SH3 domain-containing kinase-binding protein 1 (SH3KBP1), Homo sapiens (entries 1 to 294 of 883)

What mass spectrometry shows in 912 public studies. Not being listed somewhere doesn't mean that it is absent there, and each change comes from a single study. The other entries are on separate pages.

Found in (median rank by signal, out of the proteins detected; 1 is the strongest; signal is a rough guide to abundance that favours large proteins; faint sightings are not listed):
- CD4+CCR6+ T cells — no. 110 of 5000 (1 study)
- regulatory T cells — no. 160 of 3100 (1 study)
- mammary epithelial and breast cancer cell lines — no. 210 of 4300 (1 study)
- HMy2.C1R cells — no. 290 of 7700 (1 study)
- SNU-C5 cells — no. 300 of 8000 (1 study)
- memory T cells — no. 250 of 5500 (1 study)
- iPSC-derived retinal pigment epithelium — no. 290 of 7600 (1 study)
- conventional CD4+ T cells — no. 180 of 3000 (1 study)
- SNU-C5 cells (Homo sapiens with Escherichia coli) — no. 330 of 9100 (1 study)
- naive T cells — no. 270 of 5400 (1 study)
- CD3+ T cells — no. 250 of 3100 (1 study)
- OCI-Ly1 cells — no. 420 of 7900 (1 study)
- RC-K8 cells — no. 460 of 7800 (1 study)
- T2 cells — no. 370 of 4700 (1 study)
- 1321N1 cells — no. 560 of 11000 (1 study)
- GSC456 glioblastoma stem cells — no. 450 of 7000 (1 study)
- SW1990 cells — no. 480 of 7000 (1 study)
- induced regulatory T cells — no. 340 of 3500 (1 study)
- OKF6/TERT1 cells — no. 380 of 4100 (1 study)
- retinal pigment epithelium — no. 540 of 7100 (1 study)
- pancreatic cancer cell lines — no. 390 of 3500 (1 study)
- iPSC-derived microglia — no. 530 of 6500 (3 studies, 330 to 1200)
- pleura — no. 500 of 5500 (1 study)
- synovial membrane — no. 570 of 7000 (1 study)
- SiHa cells (Homo sapiens with Human papillomavirus type 16) — no. 430 of 3900 (1 study)
- HCA2 fibroblasts — no. 320 of 2000 (1 study)
- chorionic villus — no. 190 of 680 (1 study)
- SUM159PT cells — no. 550 of 5600 (6 studies, 230 to 2300)
- lymphoblastoid cells — no. 440 of 3600 (2 studies, 440 to 450)
- SGBS preadipocytes — no. 390 of 2600 (1 study)
- SK-N-SH cells (Homo sapiens with Severe acute respiratory syndrome coronavirus 2) — no. 540 of 4600 (1 study)
- A375R cells — no. 600 of 5600 (1 study)
- spleen — no. 460 of 3200 (1 study)
- intermediate monocytes — no. 540 of 4100 (1 study)
- TEX cells — no. 720 of 6800 (1 study)
- EBC-1 cells — no. 620 of 5000 (2 studies, 160 to 1100)
- UM-UC-3 cells — no. 570 of 4100 (2 studies, 430 to 710)
- peripheral blood mononuclear cells — no. 680 of 5900 (5 studies, 200 to 2000)
- A549 cells (Homo sapiens with Simian adenovirus Y25 with Severe acute respiratory syndrome coronavirus 2) — no. 710 of 6400 (1 study)
- fibroblasts (Homo sapiens with Murine respirovirus) — no. 760 of 7300 (1 study)
- MDA-MB-231-LM2 cells — no. 670 of 5600 (1 study)
- C1R cells — no. 440 of 2200 (1 study)
- activated CD4+ T cells — no. 550 of 3400 (1 study)
- H226 cells — no. 520 of 3100 (1 study)
- skin-derived mast cells — no. 600 of 4100 (1 study)
- hTERT RPE-1 cells — no. 800 of 7100 (3 studies, 720 to 2000)
- 1BR3-hTERT cells — no. 830 of 7400 (1 study)
- umbilical cord blood — no. 450 of 2200 (1 study)
- SIG-M5 cells — no. 760 of 5800 (1 study)
- HFFF2 cells — no. 820 of 6700 (1 study)
- CD4+ T cells — no. 720 of 5200 (4 studies, 210 to 3600)
- alveoli — no. 380 of 1400 (1 study)
- MEL202 R625G-DEG cells — no. 910 of 7900 (1 study)
- WM239A cells — no. 870 of 7200 (1 study)
- LM2 cells — no. 900 of 7400 (1 study)
- SNU-387 cells — no. 830 of 6300 (2 studies, 810 to 860)
- prefrontal cortex — no. 980 of 8500 (1 study)
- MD55A3 cells — no. 930 of 7700 (1 study)
- ECRF24 cells — no. 620 of 3300 (1 study)
- THP-1 macrophages (Homo sapiens with Vaccinia virus) — no. 920 of 7200 (1 study)
- U1 cells (Homo sapiens with Human immunodeficiency virus 1) — no. 880 of 6400 (1 study)
- CD8+ T cells — no. 510 of 2100 (3 studies, 250 to 600)
- A375 cells — no. 850 of 5800 (15 studies, middle half 670 to 1200)
- Calu-3 cells (Homo sapiens with Severe acute respiratory syndrome coronavirus 2) — no. 980 of 7400 (4 studies, 510 to 1300)
- cultured breast cell line — no. 970 of 6900 (1 study)
- OCI-AML2 cells — no. 840 of 5200 (2 studies, 750 to 930)
- KM12 cells — no. 960 of 6700 (1 study)
- giant cell tumor of bone cells — no. 990 of 7000 (1 study)
- ML-2 cells — no. 900 of 5800 (1 study)
- NALM-6 cells — no. 1100 of 8100 (1 study)
- HFFF2 cells (Homo sapiens with Human betaherpesvirus 5) — no. 980 of 6800 (1 study)
- Panc 10.05 cells — no. 890 of 5500 (1 study)
- Hs 578T cells — no. 900 of 5600 (2 studies, 420 to 1400)
- MV4-11 cells — no. 970 of 6300 (6 studies, 710 to 1300)
- dermal microvascular endothelial cells — no. 1000 of 6700 (2 studies, 820 to 1200)
- SD-1 cells — no. 940 of 5700 (1 study)
- NCI-H929 cells — no. 1200 of 8500 (1 study)
- H441 cells — no. 1100 of 7600 (3 studies, 690 to 1900)
- PL-21 cells — no. 960 of 5700 (1 study)
- HK-2 cells (Homo sapiens with Severe acute respiratory syndrome coronavirus 2) — no. 840 of 4300 (1 study)
- intrahepatic cholangiocarcinoma cell lines — no. 660 of 2700 (1 study)
- OCI-AML5 cells — no. 980 of 5900 (1 study)
- adipose tissue mast cells — no. 700 of 3000 (1 study)
- SK-MEL-28 cells — no. 1100 of 7000 (2 studies, 820 to 1300)
- NCI-H1975 cells — no. 960 of 5500 (2 studies, 850 to 1100)
- monocytes — no. 700 of 2900 (4 studies, 370 to 1300)
- luminal progenitor cells — no. 1000 of 5800 (1 study)
- H1299 cells — no. 1100 of 7300 (3 studies, 760 to 1300)
- oocytes — no. 580 of 1900 (1 study)
- blood neutrophils — no. 780 of 3500 (10 studies, middle half 510 to 1200)
- glioblastoma cells — no. 1100 of 6400 (5 studies, 760 to 2500)
- AML blasts — no. 1000 of 5800 (2 studies, 800 to 1200)
- H1975 cells — no. 740 of 3000 (1 study)
- mature monocyte-derived dendritic cells — no. 830 of 3800 (1 study)
- meibomian gland carcinoma cells — no. 830 of 3800 (1 study)
- mesenchymal stem cells — no. 1100 of 6300 (3 studies, 290 to 1400)
- BT-549 cells — no. 1200 of 7000 (3 studies)
- Burkitt lymphoma tumor — no. 980 of 4900 (1 study)
- SK-MEL-2 cells — no. 1300 of 8000 (1 study)
- AGS cells — no. 1000 of 5300 (3 studies, 940 to 2200)
- B cells — no. 990 of 4900 (2 studies, 980 to 1000)
- cholangiocytes — no. 1200 of 7500 (1 study)
- EOL-1 cells — no. 1100 of 5900 (1 study)
- THP-1 macrophages — no. 990 of 4800 (9 studies, middle half 760 to 1600)
- BJ-5ta cells — no. 1200 of 6400 (1 study)
- colon goblet cells — no. 1200 of 6800 (1 study)
- MRC-5 cells — no. 1000 of 4700 (2 studies, 850 to 1100)
- monocyte-derived mature dendritic cells — no. 910 of 3900 (1 study)
- TIG-3 cells — no. 1200 of 6700 (1 study)
- mesangial cells — no. 1200 of 6800 (1 study)
- tonsil — no. 1000 of 5000 (1 study)
- EA.hy926 cells — no. 1300 of 7900 (2 studies, 1000 to 1600)
- MRC-5 cells (Homo sapiens with Simian adenovirus Y25 with Severe acute respiratory syndrome coronavirus 2) — no. 1100 of 5900 (1 study)
- PSN1 cells — no. 1400 of 8900 (1 study)
- T cells — no. 900 of 3700 (7 studies, 460 to 1000)
- gingival fibroblasts (Homo sapiens with Human alphaherpesvirus 1) — no. 1100 of 5200 (1 study)
- monocyte-derived mature dendritic cells (Homo sapiens with Human alphaherpesvirus 1) — no. 920 of 3900 (1 study)
- U937 cells — no. 1100 of 5400 (6 studies, 650 to 1700)
- NCM460 cells — no. 540 of 1300 (1 study)
- HFFF-TERT fibroblasts (Homo sapiens with Vaccinia virus) — no. 1200 of 6900 (2 studies, 1100 to 1400)
- HFFF-TERT fibroblasts — no. 1200 of 6900 (2 studies, 1000 to 1400)
- dental pulp stem cells — no. 990 of 4400 (1 study)
- skin mast cells — no. 820 of 2900 (1 study)
- HFFF-TERT fibroblasts (Homo sapiens with human cytomegalovirus) — no. 1200 of 5800 (1 study)
- JJN-3 cells — no. 1400 of 8400 (1 study)
- SU.86.86 cells — no. 1400 of 7900 (1 study)
- leukemic stem/progenitor cells — no. 1400 of 7800 (1 study)
- blood serum — no. 560 of 1300 (1 study)
- HFE145 cells — no. 760 of 2400 (1 study)
- CD8+ T cell clones — no. 830 of 2800 (1 study)
- midbrain organoids — no. 1200 of 6300 (1 study)
- GP2d cells — no. 1200 of 6200 (1 study)
- iPSC-derived macrophages — no. 1100 of 5300 (3 studies, 960 to 1900)
- dermal lymphatic endothelial cells — no. 1100 of 4600 (1 study)
- HT-29 cells — no. 1400 of 7500 (5 studies, 420 to 2500)
- colon cancer cells — no. 1200 of 6100 (1 study)
- white matter — no. 1300 of 6900 (1 study)
- renal proximal tubular epithelial cells (Homo sapiens with BK polyomavirus) — no. 1400 of 7500 (1 study)
- KG-1a cells — no. 1200 of 6000 (1 study)
- bone marrow mesenchymal stem cells — no. 1200 of 5500 (2 studies, 430 to 1900)
- HT-1080 cells — no. 1100 of 5000 (5 studies, 620 to 1300)
- organotypic epidermis — no. 1300 of 6700 (1 study)
- NCH82 cells — no. 820 of 2600 (1 study)
- SKM-1 cells — no. 1200 of 6000 (1 study)
- Panc-1 cells — no. 1200 of 5600 (8 studies, middle half 960 to 1400)
- renal proximal tubular epithelial cells — no. 1400 of 7500 (1 study)
- osteoblasts — no. 1400 of 7100 (1 study)
- NB4 cells — no. 1200 of 4900 (2 studies, 1100 to 1200)
- AML cells — no. 1300 of 5800 (4 studies, 320 to 2000)
- neutrophils — no. 890 of 2900 (5 studies, 250 to 1000)
- U-87 MG cells — no. 1400 of 7400 (3 studies, 1200 to 1600)
- A549 cells (Homo sapiens with Influenza A virus) — no. 1400 of 7100 (4 studies, 1100 to 1900)
- vertebra — no. 1300 of 5700 (1 study)
- fibroblasts (Homo sapiens with human cytomegalovirus) — no. 1400 of 6600 (1 study)
- thymus — no. 930 of 3100 (1 study)
- PLB-985 cells — no. 1300 of 5900 (1 study)
- GAMG cells — no. 1400 of 7000 (2 studies, 1400 to 1500)
- epithelial cells — no. 910 of 2900 (1 study)
- CD34+ hematopoietic stem/progenitor cells — no. 1400 of 7000 (1 study)
- bone marrow mesenchymal stromal cells — no. 1300 of 5800 (1 study)
- MDA-MB-231 cells — no. 1200 of 4700 (33 studies, middle half 780 to 1700)
- osteosarcoma cells — no. 1400 of 7100 (1 study)
- myoblasts — no. 1000 of 3400 (1 study)
- neuroblastoma cells — no. 490 of 800 (1 study)
- myoblasts (Homo sapiens with Zika virus) — no. 1000 of 3300 (1 study)
- left atrium — no. 1300 of 5300 (1 study)
- synovial fibroblasts — no. 1100 of 4100 (2 studies, 740 to 1500)
- Calu-3 cells — no. 1500 of 7400 (2 studies, 1200 to 1800)
- HFFF-TERT fibroblasts (Homo sapiens with Human betaherpesvirus 5) — no. 1500 of 7000 (2 studies, 1400 to 1500)
- NCI-H1568 cells — no. 1500 of 7200 (1 study)
- THP-1 cells (Homo sapiens with Mycobacterium marinum) — no. 990 of 3100 (1 study)
- leukocytes — no. 530 of 880 (1 study)
- kidney tubular epithelial cells — no. 1700 of 9200 (1 study)
- SK-MEL-147 cells — no. 1600 of 8000 (1 study)
- MFM223 and MDA-MB-231 cells — no. 1500 of 6900 (1 study)
- A549 cells (Homo sapiens with Influenza B virus) — no. 1300 of 5300 (1 study)
- KM12L4a cells — no. 1400 of 5600 (1 study)
- ERα-CALUX cells — no. 1200 of 4700 (1 study)
- A549 cells — no. 1400 of 6200 (29 studies, middle half 920 to 1800)
- dermal fibroblasts — no. 1400 of 5700 (8 studies, middle half 800 to 1800)
- HFF-1 cells (Homo sapiens with Human betaherpesvirus 5) — no. 1300 of 5100 (1 study)
- A-498 cells — no. 1300 of 5300 (2 studies, 1100 to 1600)
- CFPAC-1 cells — no. 860 of 2200 (2 studies, 790 to 920)
- P12-ICHIKAWA cells — no. 1100 of 3300 (1 study)
- Mono-Mac-6 cells — no. 1400 of 6000 (1 study)
- bronchial epithelial cells (Homo sapiens with Severe acute respiratory syndrome coronavirus 2) — no. 1300 of 5400 (1 study)
- bone marrow plasma cells — no. 1300 of 4900 (2 studies, 720 to 1900)
- HPB-ALL cells — no. 1100 of 3200 (1 study)
- MOLT-4 cells — no. 1400 of 5600 (2 studies, 800 to 2000)
- THP-1 cells — no. 1300 of 4600 (18 studies, middle half 840 to 1800)
- BJ fibroblasts — no. 930 of 2500 (1 study)
- cartilage chondrocytes — no. 1000 of 3100 (1 study)
- SK-HEP-1 cells — no. 1100 of 3600 (1 study)
- T24 cells — no. 1700 of 7700 (2 studies, 1400 to 1900)
- JHOC-5 cells — no. 1600 of 6900 (2 studies, 1100 to 2000)
- DU145 cells — no. 1500 of 6200 (2 studies)
- intestinal epithelial cell monolayers — no. 1400 of 5500 (1 study)
- PL45 cells — no. 960 of 2500 (1 study)
- gingival crevicular fluid (Homo sapiens with microbial community) — no. 960 of 2500 (1 study)
- ES-2 cells — no. 1300 of 4800 (1 study)
- MKN45 cells — no. 960 of 2400 (1 study)
- tumor — no. 1500 of 6200 (1 study)
- KARPAS-45 cells — no. 1100 of 3400 (1 study)
- RD cells — no. 1700 of 7700 (2 studies, 1700 to 1800)
- subcutaneous adipose tissue — no. 1200 of 3900 (3 studies, 1200 to 2000)
- bladder cancer cell lines — no. 1400 of 4900 (1 study)
- breast — no. 1500 of 5900 (3 studies, 970 to 2600)
- oral squamous cell carcinoma — no. 1300 of 4600 (1 study)
- tumor interstitial fluid — no. 940 of 2200 (1 study)
- HPAF-II cells — no. 1200 of 3800 (2 studies, 1100 to 1300)
- NCI-H838 cells — no. 1100 of 3100 (1 study)
- myotubes — no. 1400 of 4800 (1 study)
- K029A cells — no. 1600 of 6600 (1 study)
- colon — no. 1300 of 4400 (5 studies, 270 to 1700)
- BT40 cells — no. 1400 of 4600 (1 study)
- colon organoids — no. 1500 of 5400 (2 studies, 1300 to 1600)
- cancer cell lines — no. 1700 of 6900 (2 studies, 880 to 2500)
- CD8+ CAR-T cells — no. 1600 of 6400 (1 study)
- monocyte-derived mature dendritic cells (Homo sapiens with Human alphaherpesvirus 2) — no. 1300 of 3900 (1 study)
- pancreatic tumor — no. 1800 of 8200 (2 studies, 1700 to 1900)
- H460 cells — no. 1100 of 3000 (1 study)
- ME-1 cells — no. 1500 of 5800 (1 study)
- CCRF-CEM cells — no. 1200 of 3600 (1 study)
- right atrium — no. 1500 of 5200 (2 studies)
- olfactory neuroepithelial cells — no. 1100 of 2900 (1 study)
- HL-60 cells — no. 1400 of 4600 (6 studies, 540 to 2700)
- HCCLM3 cells — no. 1600 of 5800 (1 study)
- HUVEC-CS cells — no. 1600 of 5900 (1 study)
- HCT116 cells — no. 1600 of 5600 (30 studies, middle half 1200 to 2200)
- urothelial cells (Homo sapiens with BK polyomavirus) — no. 1800 of 7500 (1 study)
- bronchial epithelial cells (Homo sapiens with Severe acute respiratory syndrome-related coronavirus) — no. 1500 of 5400 (1 study)
- mature monocyte-derived dendritic cells (Homo sapiens with human herpesvirus 1) — no. 1300 of 3800 (1 study)
- OCI-AML3 cells — no. 1400 of 4300 (3 studies, 1100 to 1800)
- Hs68 cells — no. 710 of 1200 (1 study)
- VL-17A cells — no. 1600 of 6100 (1 study)
- MM6 cells — no. 1600 of 5900 (1 study)
- ALL-SIL cells — no. 1200 of 3300 (1 study)
- urothelial cells — no. 1800 of 7500 (1 study)
- germinal vesicle oocytes — no. 1700 of 6000 (1 study)
- bone marrow — no. 1300 of 3800 (2 studies, 1100 to 1600)
- LS180 cells — no. 2200 of 11000 (1 study)
- Huh7 cells — no. 1800 of 7300 (8 studies, middle half 1300 to 2000)
- Huh7 cells (Homo sapiens with SARS coronavirus) — no. 1700 of 6500 (1 study)
- AC16 cells (Homo sapiens with Severe acute respiratory syndrome coronavirus 2) — no. 1400 of 4400 (1 study)
- LGG275 astrocytoma cells — no. 1600 of 5300 (1 study)
- LPS141 cells — no. 1900 of 8200 (1 study)
- SNU-423 cells — no. 1700 of 6600 (1 study)
- chronic lymphocytic leukemia cells — no. 1300 of 3800 (3 studies, 990 to 1700)
- MDA-MB-468 cells — no. 1600 of 5600 (3 studies, 1300 to 3700)
- OE19 cells — no. 1200 of 3200 (1 study)
- SCC13 cells — no. 1500 of 4400 (1 study)
- THP-1 cells (Homo sapiens with Semliki Forest virus) — no. 1600 of 4900 (1 study)
- RS4;11 cells — no. 1700 of 5800 (1 study)
- Jurkat cells — no. 1800 of 6300 (16 studies, middle half 1600 to 2300)
- A549 cells (Homo sapiens with Severe acute respiratory syndrome coronavirus 2) — no. 1400 of 4100 (4 studies, 380 to 2200)
- mature monocyte-derived dendritic cells (Homo sapiens with human herpesvirus 2) — no. 1400 of 3800 (1 study)
- low-grade serous ovarian carcinoma cell lines — no. 1700 of 5500 (1 study)
- MOLM-13 cells — no. 1700 of 5800 (3 studies, 1100 to 2600)
- naive B cells — no. 1300 of 3300 (2 studies, 1200 to 1400)
- A549-hACE2 cells (Homo sapiens with Severe acute respiratory syndrome coronavirus 2) — no. 1800 of 6700 (1 study)
- bronchoalveolar lavage fluid — no. 1000 of 2000 (1 study)
- intestinal organoid monolayers (Homo sapiens with microbial community) — no. 1800 of 6300 (1 study)
- fibroblasts — no. 1900 of 6800 (5 studies, 760 to 4100)
- macrophages — no. 1400 of 3900 (1 study)
- hepatic stellate cells — no. 1800 of 6400 (1 study)
- LOUCY cells — no. 1400 of 3600 (1 study)
- SW480 cells — no. 1900 of 6700 (8 studies, middle half 1100 to 2200)
- mobilized peripheral blood CD34+ cells — no. 2100 of 8300 (1 study)
- monocytes (Homo sapiens with Zika virus) — no. 1200 of 2800 (1 study)
- 451Lu cells — no. 1400 of 4000 (1 study)
- Kasumi-1 cells — no. 1600 of 5000 (2 studies, 1200 to 2100)
- TT cells — no. 2100 of 8100 (1 study)
- AMO-1 cells — no. 1400 of 3900 (2 studies, 1200 to 1600)
- 2-cell embryo — no. 1800 of 6100 (1 study)
- Tig120 fibroblasts — no. 1300 of 3500 (1 study)
- coronary artery smooth muscle cells — no. 1400 of 3600 (2 studies, 1300 to 1400)
- colorectal cancer organoids — no. 1800 of 6200 (3 studies, 980 to 3100)
- LS1034 cells — no. 2000 of 7900 (1 study)
- HPNE cells — no. 1600 of 4900 (1 study)
- coronary artery endothelial cells — no. 1400 of 3900 (2 studies, 1400 to 1500)
- N/TERT keratinocytes — no. 1600 of 4700 (1 study)
- HMC3 cells — no. 2100 of 8200 (1 study)
- T-ALL cells — no. 2000 of 7500 (1 study)
- Capan-2 cells — no. 1100 of 2400 (3 studies, 860 to 1200)
- A549-ACE2 cells (Homo sapiens with Severe acute respiratory syndrome coronavirus 2) — no. 1800 of 5700 (3 studies, 1400 to 3300)
- skin fibroblasts — no. 1500 of 4100 (9 studies, middle half 1200 to 1700)
- adipocytes — no. 1400 of 3700 (2 studies, 1200 to 1700)
- peripheral blood leukemia cells — no. 1800 of 5600 (3 studies, 1500 to 2100)
- A549-hACE2 cells — no. 1900 of 6700 (1 study)
- BeWo b30 cells — no. 1500 of 4000 (1 study)
- RCC4 cells — no. 1900 of 6300 (1 study)
- SCC61 cells — no. 1400 of 3300 (1 study)
- SKOV3-IP1 cells — no. 1900 of 6300 (1 study)
- SW620 cells — no. 1900 of 6700 (4 studies, 1400 to 2400)